# Protein changes in human vastus lateralis muscle after 14 days of knee-brace immobilization

Healthy young men had one knee fixed in a brace for 14 days, without bearing weight on that leg. Vastus lateralis biopsies taken at the end of immobilization were compared with biopsies from the same men before it. Proteins were quantified by SWATH mass spectrometry. Unloading of this kind leads to loss of muscle mass and strength.

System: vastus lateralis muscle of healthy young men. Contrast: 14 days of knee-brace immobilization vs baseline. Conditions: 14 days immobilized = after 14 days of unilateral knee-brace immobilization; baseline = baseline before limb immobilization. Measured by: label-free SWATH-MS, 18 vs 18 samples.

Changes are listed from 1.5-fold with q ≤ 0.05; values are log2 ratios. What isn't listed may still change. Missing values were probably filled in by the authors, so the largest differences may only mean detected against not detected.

Of 1513 proteins tested, 11 were higher and 1 lower in “14 days immobilized” than in “baseline”.

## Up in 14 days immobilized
  ANKRD1 – Ankyrin repeat domain-containing protein 1	+1.5, 16/18 agree
  FTL – Ferritin light chain	+1.5, 16/18 agree
  MT1X – Metallothionein-1X	+0.9, 17/18 agree
  RUVBL1 – RuvB-like 1	+0.8, 16/18 agree
  AKR1C2 – Aldo-keto reductase family 1 member C2	+0.8, 16/18 agree
  S100A13 – Protein S100-A13	+0.7, 17/18 agree
  SFPQ – Splicing factor, proline- and glutamine-rich	+0.7, 15/18 agree
  DHRS7 – Dehydrogenase/reductase SDR family member 7	+0.7, 16/18 agree
  CTSD – Cathepsin D	+0.6, 18/18 agree
  MARCKS – Myristoylated alanine-rich C-kinase substrate	+0.6, 15/18 agree
  FERMT2 – Fermitin family homolog 2	+0.6, 13/18 agree

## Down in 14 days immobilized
  KLHL31 – Kelch-like protein 31	-0.8, 18/18 agree

The increases include ANKRD1, a marker of muscle stress and disuse, and the metal-handling proteins ferritin light chain and metallothionein-1X. The lysosomal protease cathepsin D also rises, in line with increased protein breakdown during atrophy. KLHL31, a muscle-specific kelch protein involved in myofibril organization, falls.